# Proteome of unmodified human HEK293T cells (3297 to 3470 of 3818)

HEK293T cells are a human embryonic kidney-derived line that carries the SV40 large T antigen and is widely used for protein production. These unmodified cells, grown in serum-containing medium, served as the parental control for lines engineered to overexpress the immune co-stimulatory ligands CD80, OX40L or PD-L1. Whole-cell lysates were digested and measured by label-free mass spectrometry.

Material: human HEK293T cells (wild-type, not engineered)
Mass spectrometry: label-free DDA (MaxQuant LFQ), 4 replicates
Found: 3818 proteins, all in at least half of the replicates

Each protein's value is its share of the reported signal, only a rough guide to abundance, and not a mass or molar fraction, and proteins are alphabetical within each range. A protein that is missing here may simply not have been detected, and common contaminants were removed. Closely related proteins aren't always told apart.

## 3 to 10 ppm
{"Symbol": "ABCB10", "Name": "ATP-binding cassette sub-family B member 10, mitochondrial"}
{"Symbol": "ABCC1", "Name": "Multidrug resistance-associated protein 1"}
{"Symbol": "ABCF3", "Name": "ATP-binding cassette sub-family F member 3"}
{"Symbol": "ACSF3", "Name": "Malonate--CoA ligase ACSF3, mitochondrial"}
{"Symbol": "ADD2", "Name": "Beta-adducin"}
{"Symbol": "AFG2A", "Name": "ATPase family gene 2 protein homolog A"}
{"Symbol": "AKAP17A", "Name": "A-kinase anchor protein 17A"}
{"Symbol": "AKT3", "Name": "RAC-gamma serine/threonine-protein kinase"}
{"Symbol": "ALDH1L1", "Name": "Cytosolic 10-formyltetrahydrofolate dehydrogenase"}
{"Symbol": "ALG6", "Name": "Dolichyl pyrophosphate Man9GlcNAc2 alpha-1,3-glucosyltransferase"}
{"Symbol": "ANKLE2", "Name": "Ankyrin repeat and LEM domain-containing protein 2"}
{"Symbol": "APIP", "Name": "Methylthioribulose-1-phosphate dehydratase"}
{"Symbol": "ARHGAP35", "Name": "Rho GTPase-activating protein 35"}
{"Symbol": "ARID4B", "Name": "AT-rich interactive domain-containing protein 4B"}
{"Symbol": "ASCC1", "Name": "Activating signal cointegrator 1 complex subunit 1"}
{"Symbol": "ASF1B", "Name": "Histone chaperone ASF1B"}
{"Symbol": "ATG5", "Name": "Autophagy protein 5"}
{"Symbol": "ATP6AP2", "Name": "Renin receptor"}
{"Symbol": "BCR", "Name": "Breakpoint cluster region protein"}
{"Symbol": "BUB1B", "Name": "Mitotic checkpoint serine/threonine-protein kinase BUB1 beta"}
{"Symbol": "CAAP1", "Name": "Caspase activity and apoptosis inhibitor 1"}
{"Symbol": "CASC3", "Name": "Protein CASC3"}
{"Symbol": "CASP6", "Name": "Caspase-6"}
{"Symbol": "CBX8", "Name": "Chromobox protein homolog 8"}
{"Symbol": "CCDC85C", "Name": "Coiled-coil domain-containing protein 85C"}
{"Symbol": "CCDC88A", "Name": "Girdin"}
{"Symbol": "CEP43", "Name": "Centrosomal protein 43"}
{"Symbol": "CERT1", "Name": "Ceramide transfer protein"}
{"Symbol": "CHCHD5", "Name": "Coiled-coil-helix-coiled-coil-helix domain-containing protein 5"}
{"Symbol": "CHID1", "Name": "Chitinase domain-containing protein 1"}
{"Symbol": "CNN2", "Name": "Calponin-2"}
{"Symbol": "COG4", "Name": "Conserved oligomeric Golgi complex subunit 4"}
{"Symbol": "CPD", "Name": "Carboxypeptidase D"}
{"Symbol": "CRAT", "Name": "Carnitine O-acetyltransferase"}
{"Symbol": "CRCP", "Name": "DNA-directed RNA polymerase III subunit RPC9"}
{"Symbol": "CTNNA2", "Name": "Catenin alpha-2"}
{"Symbol": "CUX1", "Name": "Homeobox protein cut-like 1"}
{"Symbol": "CXorf38", "Name": "Uncharacterized protein CXorf38"}
{"Symbol": "DCAF16", "Name": "DDB1- and CUL4-associated factor 16"}
{"Symbol": "DDX49", "Name": "Probable ATP-dependent RNA helicase DDX49"}
{"Symbol": "DHRS11", "Name": "Dehydrogenase/reductase SDR family member 11"}
{"Symbol": "DIAPH3", "Name": "Protein diaphanous homolog 3"}
{"Symbol": "DMAP1", "Name": "DNA methyltransferase 1-associated protein 1"}
{"Symbol": "DOCK11", "Name": "Dedicator of cytokinesis protein 11"}
{"Symbol": "DSN1", "Name": "Kinetochore-associated protein DSN1 homolog"}
{"Symbol": "DTL", "Name": "Denticleless protein homolog"}
{"Symbol": "DTNA", "Name": "Dystrobrevin alpha"}
{"Symbol": "DUSP12", "Name": "Dual specificity protein phosphatase 12"}
{"Symbol": "EHMT1", "Name": "Histone-lysine N-methyltransferase EHMT1"}
{"Symbol": "EPPK1", "Name": "Epiplakin"}
{"Symbol": "ERAL1", "Name": "GTPase Era, mitochondrial"}
{"Symbol": "ERCC2", "Name": "General transcription and DNA repair factor IIH helicase subunit XPD"}
{"Symbol": "ERGIC3", "Name": "Endoplasmic reticulum-Golgi intermediate compartment protein 3"}
{"Symbol": "ESS2", "Name": "Splicing factor ESS-2 homolog"}
{"Symbol": "EZH2", "Name": "Histone-lysine N-methyltransferase EZH2"}
{"Symbol": "FKBP7", "Name": "Peptidyl-prolyl cis-trans isomerase FKBP7"}
{"Symbol": "FNDC3A", "Name": "Fibronectin type-III domain-containing protein 3A"}
{"Symbol": "FSTL1", "Name": "Follistatin-related protein 1"}
{"Symbol": "GALNT1", "Name": "Polypeptide N-acetylgalactosaminyltransferase 1"}
{"Symbol": "GALNT7", "Name": "N-acetylgalactosaminyltransferase 7"}
{"Symbol": "GCSH", "Name": "Glycine cleavage system H protein, mitochondrial"}
{"Symbol": "GLIPR2", "Name": "Golgi-associated plant pathogenesis-related protein 1"}
{"Symbol": "GNA11", "Name": "Guanine nucleotide-binding protein subunit alpha-11"}
{"Symbol": "GNAI1", "Name": "Guanine nucleotide-binding protein G(i) subunit alpha-1"}
{"Symbol": "GOLGA7", "Name": "Golgin subfamily A member 7"}
{"Symbol": "GPC3", "Name": "Glypican-3"}
{"Symbol": "GTF2A2", "Name": "Transcription initiation factor IIA subunit 2"}
{"Symbol": "GTF2H2/GTF2H2C", "Name": "General transcription factor IIH subunit 2"}
{"Symbol": "HAUS4", "Name": "HAUS augmin-like complex subunit 4"}
{"Symbol": "HIP1R", "Name": "Huntingtin-interacting protein 1-related protein"}
{"Symbol": "HSF1", "Name": "Heat shock factor protein 1"}
{"Symbol": "IFT74", "Name": "Intraflagellar transport protein 74 homolog"}
{"Symbol": "INTS14", "Name": "Integrator complex subunit 14"}
{"Symbol": "INTS5", "Name": "Integrator complex subunit 5"}
{"Symbol": "IRAK1", "Name": "Interleukin-1 receptor-associated kinase 1"}
{"Symbol": "KCTD5", "Name": "BTB/POZ domain-containing protein KCTD5"}
{"Symbol": "KIF20A", "Name": "Kinesin-like protein KIF20A"}
{"Symbol": "KNOP1", "Name": "Lysine-rich nucleolar protein 1"}
{"Symbol": "KRT18", "Name": "Keratin, type I cytoskeletal 18"}
{"Symbol": "LCLAT1", "Name": "Lysocardiolipin acyltransferase 1"}
{"Symbol": "MARK3", "Name": "MAP/microtubule affinity-regulating kinase 3"}
{"Symbol": "MED1", "Name": "Mediator of RNA polymerase II transcription subunit 1"}
{"Symbol": "MEN1", "Name": "Menin"}
{"Symbol": "METTL1", "Name": "tRNA (guanine-N(7)-)-methyltransferase"}
{"Symbol": "MORF4L1", "Name": "Mortality factor 4-like protein 1"}
{"Symbol": "MRPL32", "Name": "Large ribosomal subunit protein bL32m"}
{"Symbol": "MRPL57", "Name": "Large ribosomal subunit protein mL63"}
{"Symbol": "MRPS10", "Name": "Small ribosomal subunit protein uS10m"}
{"Symbol": "MRPS24", "Name": "Small ribosomal subunit protein uS3m"}
{"Symbol": "MTCH1", "Name": "Mitochondrial carrier homolog 1"}
{"Symbol": "MYO5A", "Name": "Unconventional myosin-Va"}
{"Symbol": "NAA30", "Name": "N-alpha-acetyltransferase 30"}
{"Symbol": "NCK1", "Name": "SH2/SH3 adapter protein NCK1"}
{"Symbol": "NCKIPSD", "Name": "NCK-interacting protein with SH3 domain"}
{"Symbol": "NDRG2", "Name": "Protein NDRG2"}
{"Symbol": "NDUFAF1", "Name": "Complex I intermediate-associated protein 30, mitochondrial"}
{"Symbol": "NDUFB7", "Name": "NADH dehydrogenase [ubiquinone] 1 beta subcomplex subunit 7"}
{"Symbol": "NECAP1", "Name": "Adaptin ear-binding coat-associated protein 1"}
{"Symbol": "NEK7", "Name": "Serine/threonine-protein kinase Nek7"}
{"Symbol": "NHERF2", "Name": "Na(+)/H(+) exchange regulatory cofactor NHE-RF2"}
{"Symbol": "NRF1", "Name": "Nuclear respiratory factor 1"}
{"Symbol": "NSRP1", "Name": "Nuclear speckle splicing regulatory protein 1"}
{"Symbol": "OBSL1", "Name": "Obscurin-like protein 1"}
{"Symbol": "PALS1", "Name": "Protein PALS1"}
{"Symbol": "PBX1", "Name": "Pre-B-cell leukemia transcription factor 1"}
{"Symbol": "PCLAF", "Name": "PCNA-associated factor"}
{"Symbol": "PDLIM3", "Name": "PDZ and LIM domain protein 3"}
{"Symbol": "PDPK1/PDPK2P", "Name": "3-phosphoinositide-dependent protein kinase 1"}
{"Symbol": "PDPR", "Name": "Pyruvate dehydrogenase phosphatase regulatory subunit, mitochondrial"}
{"Symbol": "PI4KA", "Name": "Phosphatidylinositol 4-kinase alpha"}
{"Symbol": "PLXNB2", "Name": "Plexin-B2"}
{"Symbol": "PNKD", "Name": "Probable thioesterase PNKD"}
{"Symbol": "POLB", "Name": "DNA polymerase beta"}
{"Symbol": "POM121C/POM121/POM121B", "Name": "Nuclear envelope pore membrane protein POM 121C"}
{"Symbol": "PPIL2", "Name": "RING-type E3 ubiquitin-protein ligase PPIL2"}
{"Symbol": "PPM1B", "Name": "Protein phosphatase 1B"}
{"Symbol": "PPP2R5E", "Name": "Serine/threonine-protein phosphatase 2A 56 kDa regulatory subunit epsilon isoform"}
{"Symbol": "PRKCD", "Name": "Protein kinase C delta type"}
{"Symbol": "PRRC2B", "Name": "Protein PRRC2B"}
{"Symbol": "PSMG4", "Name": "Proteasome assembly chaperone 4"}
{"Symbol": "PTPN13", "Name": "Tyrosine-protein phosphatase non-receptor type 13"}
{"Symbol": "RAB2B", "Name": "Ras-related protein Rab-2B"}
{"Symbol": "RALGAPB", "Name": "Ral GTPase-activating protein subunit beta"}
{"Symbol": "RBBP9", "Name": "Serine hydrolase RBBP9"}
{"Symbol": "RBM34", "Name": "RNA-binding protein 34"}
{"Symbol": "RBM7", "Name": "RNA-binding protein 7"}
{"Symbol": "RCCD1", "Name": "RCC1 domain-containing protein 1"}
{"Symbol": "REPIN1", "Name": "DNA-binding protein REPIN1"}
{"Symbol": "RMND5A", "Name": "E3 ubiquitin-protein transferase RMND5A"}
{"Symbol": "RNF113A", "Name": "E3 ubiquitin-protein ligase RNF113A"}
{"Symbol": "RNF181", "Name": "E3 ubiquitin-protein ligase RNF181"}
{"Symbol": "RNF7", "Name": "RING-box protein 2"}
{"Symbol": "RPS6KB1", "Name": "Ribosomal protein S6 kinase beta-1"}
{"Symbol": "RTN1", "Name": "Reticulon-1"}
{"Symbol": "S100A10", "Name": "Protein S100-A10"}
{"Symbol": "SBNO1", "Name": "Protein strawberry notch homolog 1"}
{"Symbol": "SCRN2", "Name": "Secernin-2"}
{"Symbol": "SEL1L", "Name": "Protein sel-1 homolog 1"}
{"Symbol": "SELENOO", "Name": "Protein adenylyltransferase SelO, mitochondrial"}
{"Symbol": "SETD1A", "Name": "Histone-lysine N-methyltransferase SETD1A"}
{"Symbol": "SIRT1", "Name": "NAD-dependent protein deacetylase sirtuin-1"}
{"Symbol": "SLC39A7", "Name": "Zinc transporter SLC39A7"}
{"Symbol": "SNF8", "Name": "Vacuolar-sorting protein SNF8"}
{"Symbol": "STAT5B/STAT5A", "Name": "Signal transducer and activator of transcription 5B"}
{"Symbol": "STOM", "Name": "Stomatin"}
{"Symbol": "STRIP1", "Name": "Striatin-interacting protein 1"}
{"Symbol": "STX5", "Name": "Syntaxin-5"}
{"Symbol": "SUGP1", "Name": "SURP and G-patch domain-containing protein 1"}
{"Symbol": "SUN1", "Name": "SUN domain-containing protein 1"}
{"Symbol": "TAF7", "Name": "Transcription initiation factor TFIID subunit 7"}
{"Symbol": "TBK1", "Name": "Serine/threonine-protein kinase TBK1"}
{"Symbol": "TBP/TBPL2", "Name": "TATA-box-binding protein"}
{"Symbol": "TIMMDC1", "Name": "Complex I assembly factor TIMMDC1, mitochondrial"}
{"Symbol": "TJP2", "Name": "Tight junction protein 2"}
{"Symbol": "TMEM30A", "Name": "Cell cycle control protein 50A"}
{"Symbol": "TMEM43", "Name": "Transmembrane protein 43"}
{"Symbol": "TRAPPC13", "Name": "Trafficking protein particle complex subunit 13"}
{"Symbol": "TRAPPC2L", "Name": "Trafficking protein particle complex subunit 2-like protein"}
{"Symbol": "TRMT2A", "Name": "tRNA (uracil-5-)-methyltransferase homolog A"}
{"Symbol": "TTK", "Name": "Dual specificity protein kinase TTK"}
{"Symbol": "UACA", "Name": "Uveal autoantigen with coiled-coil domains and ankyrin repeats"}
{"Symbol": "UBXN6", "Name": "UBX domain-containing protein 6"}
{"Symbol": "UIMC1", "Name": "BRCA1-A complex subunit RAP80"}
{"Symbol": "UNC119B", "Name": "Protein unc-119 homolog B"}
{"Symbol": "USP16", "Name": "Ubiquitin carboxyl-terminal hydrolase 16"}
{"Symbol": "VPS26C", "Name": "Vacuolar protein sorting-associated protein 26C"}
{"Symbol": "VTI1B", "Name": "Vesicle transport through interaction with t-SNAREs homolog 1B"}
{"Symbol": "WDR55", "Name": "WD repeat-containing protein 55"}
{"Symbol": "XRN1", "Name": "5'-3' exoribonuclease 1"}
{"Symbol": "YPEL5", "Name": "Protein yippee-like 5"}
{"Symbol": "ZFP91", "Name": "E3 ubiquitin-protein ligase ZFP91"}
{"Symbol": "ZHX2", "Name": "Zinc fingers and homeoboxes protein 2"}
{"Symbol": "ZNF330", "Name": "Zinc finger protein 330"}
{"Symbol": "ZWINT", "Name": "Outer kinetochore KNL1 complex subunit ZWINT"}